# Oryctolagus cuniculus Aminotran_1_2 domain-containing protein (G1TJ79)

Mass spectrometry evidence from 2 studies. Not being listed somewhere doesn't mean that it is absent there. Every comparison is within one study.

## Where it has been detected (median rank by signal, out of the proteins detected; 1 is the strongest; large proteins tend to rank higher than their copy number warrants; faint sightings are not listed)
  liver (Oryctolagus cuniculus with Rabbit haemorrhagic disease virus)  no. 450 of 1200 (1 study)
  liver  no. 460 of 1100 (1 study)
  heart left ventricle  no. 1000 of 4300 (1 study)